**Zc3h7b (Zinc finger CCCH type containing 7B) in Mus musculus [F8VPP8]**

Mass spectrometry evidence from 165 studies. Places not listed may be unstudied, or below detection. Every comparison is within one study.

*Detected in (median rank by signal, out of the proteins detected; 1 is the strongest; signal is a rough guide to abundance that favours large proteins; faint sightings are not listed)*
- mesangial cells; #300 of 3500 (1 study)
- spleen B cells; #430 of 5300 (1 study)
- marginal zone B cells; #530 of 4900 (1 study)
- splenic marginal zone B cells; #530 of 4900 (1 study)
- glomerular endothelial cells; #520 of 4000 (1 study)
- head; #720 of 5800 (1 study)
- embryo; #810 of 5700 (1 study)
- cardiomyocytes; #960 of 5500 (1 study)
- NSC-34 cells; #1100 of 6300 (1 study)
- hematopoietic progenitor cells; #1200 of 6600 (1 study)
- circle of Willis; #1100 of 4000 (1 study)
- cortical astrocytes; #1400 of 6500 (1 study)
- neural stem cells; #1000 of 3400 (1 study)
- B cells; #1600 of 6800 (2 studies, 1300 to 1900)
- primary myoblasts; #1400 of 4100 (1 study)
- anterior presomitic mesoderm; #2000 of 7500 (1 study)
- bEnd.3 cells; #1700 of 5600 (1 study)
- cortical neurons; #1800 of 6500 (4 studies, 1200 to 2200)
- posterior presomitic mesoderm; #2000 of 7400 (1 study)
- somites; #2100 of 7500 (1 study)
- neocortex; #1800 of 5100 (1 study)
- podocytes; #1900 of 5500 (2 studies, 820 to 2900)
- Th17 cells; #2000 of 6000 (1 study)
- spinal cord stem cell cultures; #1800 of 4900 (1 study)
- lymph node T cells; #2200 of 7000 (1 study)
- induced regulatory T cells; #1700 of 3800 (1 study)
- distal colon; #2100 of 6000 (1 study)
- glomeruli; #2800 of 9700 (1 study)
- kidney glomerulus; #2800 of 8800 (1 study)
- CD8+ T cells; #2800 of 7700 (5 studies, 1400 to 5000)
- mast cells; #2600 of 6600 (1 study)
- blood progenitor cells; #2900 of 8300 (1 study)
- hippocampal neurons; #2800 of 7300 (2 studies, 2600 to 3000)
- midbrain; #2300 of 5100 (1 study)
- cerebral cortex; #2800 of 7000 (5 studies, 1700 to 4700)
- fibroblasts; #2700 of 6400 (2 studies, 2600 to 2900)
- hippocampus; #2800 of 6600 (7 studies, 1800 to 4700)
- embryonic fibroblasts; #2900 of 6800 (7 studies, 1600 to 4200)
- thalamus; #3300 of 8800 (1 study)
- testis; #3000 of 7200 (3 studies, 2100 to 4000)
- retinal progenitor cells; #2400 of 4700 (1 study)
- glomerulus; #2600 of 5300 (2 studies, 870 to 4300)
- Th2 cells; #3100 of 7200 (2 studies, 2500 to 3700)
- C2C12 cells; #2900 of 6100 (2 studies, 2800 to 3000)
- primary neurons; #3600 of 9200 (1 study)
- ileum; #3000 of 6100 (1 study)
- iKras PDAC cells; #2700 of 5100 (1 study)
- embryonic stem cells; #2800 of 5100 (10 studies, middle half 2500 to 3300)
- lung fibroblasts; #3300 of 7100 (1 study)
- heart left ventricle; #2800 of 5100 (1 study)
- thoracic aorta; #3600 of 7900 (1 study)
- striatum; #3100 of 5800 (4 studies, 2400 to 4300)
- forebrain; #3600 of 7600 (1 study)
- LLC cells; #3000 of 5500 (1 study)
- cytotoxic T cells; #3300 of 6600 (5 studies, 3100 to 4300)
- spinal cord neural stem cells; #3000 of 5400 (1 study)
- liver sinusoidal endothelial cells; #3400 of 6500 (1 study)
- prefrontal cortex; #3300 of 6200 (3 studies, 2800 to 3400)
- thymus; #3800 of 8000 (1 study)
- activated B cells; #3700 of 7800 (2 studies, 3700 to 3800)
- MH22a cells; #3400 of 6300 (1 study)
- skin fibroblasts; #3100 of 5400 (1 study)
- brain; #3500 of 6600 (15 studies, middle half 2800 to 3700)
- ML-1 cells; #3700 of 7100 (1 study)
- embryonic cerebral cortex; #3500 of 6200 (2 studies, 3300 to 3600)
- kidney medullary cells; #2900 of 4200 (1 study)
- brain endothelial cells; #3300 of 5500 (1 study)
- cerebellum; #3700 of 6600 (3 studies, 2900 to 3800)
- pancreatic islets; #3900 of 7200 (2 studies, 3800 to 3900)
- LM3 cells; #3400 of 5800 (1 study)
- microglia; #3600 of 6300 (3 studies, 3100 to 4500)
- B16 cells; #3500 of 5600 (1 study)
- bone marrow inflammatory monocytes; #3800 of 6700 (1 study)
- kidney; #4000 of 7500 (4 studies, 3600 to 4300)
- gastruloids; #3300 of 5000 (1 study)
- pancreas; #4100 of 7900 (1 study)
- lung; #3900 of 7000 (7 studies, 2100 to 4300)
- mIMCD-3 cells; #3200 of 4700 (1 study)
- hepatoma cells; #4400 of 8600 (1 study)
- pluripotent stem cells; #3900 of 7000 (1 study)
- T cells; #3700 of 6100 (1 study)
- cancer-associated fibroblasts; #3600 of 5500 (1 study)
- neural progenitor cells; #3900 of 6300 (1 study)
- IMG microglial cells; #4300 of 7700 (2 studies, 4200 to 4500)
- liver; #4100 of 6900 (12 studies, middle half 2900 to 4200)
- heart; #3800 of 5800 (2 studies, 3100 to 4400)
- stomach; #4400 of 7700 (3 studies, 4200 to 4600)
- N9 microglia; #4000 of 6300 (1 study)
- large intestine; #4300 of 7300 (1 study)
- CGR8 cells; #4000 of 6000 (1 study)
- pancreatic cancer cells; #4600 of 7100 (1 study)
- spleen; #4500 of 7000 (4 studies, 3500 to 5300)
- astrocytes; #4300 of 6200 (1 study)
- CD4+ T cells; #4900 of 7400 (3 studies, 3200 to 4900)
- MIN6 cells; #5700 of 8300 (1 study)

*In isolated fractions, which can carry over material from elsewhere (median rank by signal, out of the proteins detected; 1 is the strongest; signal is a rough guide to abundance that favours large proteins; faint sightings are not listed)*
- iKras PDAC cells, RNA-bound proteins (OOPS interface); #430 of 2200 (1 study)
- cerebral cortex, cytosol; #2400 of 8200 (1 study)

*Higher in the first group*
- CD3/CD28 stimulation for 48 h vs not stimulated, Foxk1 knockout, in CD8+ T cells from wild-type mice: 1.6x (n=4)
- 120 h vs 0 h, in mouse embryonic stem cell-derived gastruloids: 1.5x (n=3)
- 72 h vs 0 h, in mouse embryonic stem cell-derived gastruloids: 1.7x (n=3)
- 96 h vs 0 h, in mouse embryonic stem cell-derived gastruloids: 1.9x (n=3)
- Ube2h conditional knockout (Vav1-Cre) vs wild type, in sorted blood reticulocytes of mice: 1.3x (n=3)
- Maea conditional knockout (Vav1-Cre) vs wild type, in sorted blood reticulocytes of mice: 1.7x (n=2)

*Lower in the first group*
- LPS and IL-4 (24 h) vs naive, in CD19+ B cells sorted from lymph nodes of adult C57BL/6 mice: 1.6x (n=3)
- anti-CD40 (40 h) vs naive, in B cells purified from lymph nodes of adult C57BL/6 mice: 1.8x (n=3)
- 4 weeks vs 1 week of age, in brain of C57BL/6J mice: 2.1x (n=9)
- CYLD-deficient vs wild-type, day 4 of reprogramming, in mouse embryonic fibroblasts and early iPSC colonies during reprogramming with Yamanaka factors: 1.5x (n=3)
- day 3 vs day 0 of reprogramming, wild-type, in mouse embryonic fibroblasts and early iPSC colonies during reprogramming with Yamanaka factors: 1.7x (n=3)
- 4 weeks vs 1 week of age, in kidney of C57BL/6J mice: 1.8x (n=10)
- 4 weeks vs 1 week of age, in liver of C57BL/6J mice: 1.9x (n=10)
- Ndufs4 knockout vs non-targeting control, in allograft tumors of mouse melanoma cells grown in C57BL/6 mice: 1.5x (n=4)
- 8F mini-oocytes (day 21) vs in vivo fully grown oocytes, in oocyte-like cells (mini-oocytes) induced in culture from mouse embryonic stem cells vs fully grown oocytes collected from ovaries of mice: quantified only in In vivo oocytes (n=3)

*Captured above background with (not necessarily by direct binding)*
- Biotin-pd7SK pull-down vs scrambled Biotin-scr control, in streptavidin pull-downs with biotinylated RNA oligonucleotides from lysate of mouse NSC-34 cells: 6.9x (n=3)

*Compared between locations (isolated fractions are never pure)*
- BFP-positive vs reporter-negative cells, in FACS-sorted cells from mouse embryonic stem cell-derived gastruloids: 1.5x lower (n=3)
- mesangial cells vs endothelial cells, in Mus musculus: 1.7x higher (n=5)

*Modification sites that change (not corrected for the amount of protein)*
- S217 phosphorylation (F8VPP8): Ybx1 shRNA knockdown vs non-targeting shRNA, in mouse Ba/F3 pro-B cells expressing JAK2 V617F: quantified only in shNT control (n=4)
- S342 phosphorylation (F8VPP8): insulin (100 nM, 10 min) vs no insulin, in control cells, in mouse 3T3-L1 adipocytes differentiated in culture: 10x higher (n=6)
- S342 phosphorylation (F8VPP8): insulin (100 nM, 10 min) vs no insulin, in MPQ-treated cells, in mouse 3T3-L1 adipocytes differentiated in culture: quantified only in MPQ insulin (n=4)
- S342 phosphorylation (F8VPP8): HBSS starvation (1 h) vs fed DMEM, in ULK1-re-expressing cells, in ULK1/ULK2 double knockout mouse embryonic fibroblasts: 2.4x lower (n=5)
- S368 phosphorylation (F8VPP8): high KCl (56 mM, 5 min) vs low KCl (5.6 mM, 5 min), in cultured hippocampal neurons from mouse embryos (DIV21): 2.3x lower (n=4)
- S400 phosphorylation (F8VPP8): chronic insulin vs untreated, both insulin-stimulated, in mouse 3T3-L1 adipocytes differentiated in culture: 2.2x lower (n=4)
- S400 phosphorylation (F8VPP8): dexamethasone vs untreated, both insulin-stimulated, in mouse 3T3-L1 adipocytes differentiated in culture: 1.6x lower (n=4)
- T224 phosphorylation (F8VPP8): HBSS starvation (1 h) vs fed DMEM, in ULK1-re-expressing cells, in ULK1/ULK2 double knockout mouse embryonic fibroblasts: 2.6x lower (n=5)